**Laptm4a, Lysosomal-associated transmembrane protein 4A, Rattus norvegicus**

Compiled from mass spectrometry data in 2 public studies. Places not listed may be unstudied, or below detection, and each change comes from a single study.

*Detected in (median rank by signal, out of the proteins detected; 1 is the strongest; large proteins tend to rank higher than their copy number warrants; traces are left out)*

• cardiac fibroblasts; rank 1800 of 2800 (1 study)
• heart; rank 4500 of 6700 (1 study)

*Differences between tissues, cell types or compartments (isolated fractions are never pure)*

• Rattus norvegicus; cardiac fibroblasts vs cardiomyocytes: 4.3-fold higher (n=3)